**Rattus norvegicus Abcg3 (Guanylate binding protein family member 6)**

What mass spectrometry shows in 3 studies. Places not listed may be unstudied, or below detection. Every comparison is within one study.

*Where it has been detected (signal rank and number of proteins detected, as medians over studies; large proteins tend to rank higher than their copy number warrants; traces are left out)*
* heart: rank 2300 of 4600 (1 study)
* bone marrow mesenchymal stromal cells: rank 3200 of 7300 (1 study)

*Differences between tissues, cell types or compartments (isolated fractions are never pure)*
* brain vs liver [Rattus norvegicus]: 7.1× lower (n=3)
* testis vs liver [Rattus norvegicus]: 4.5× lower (n=3)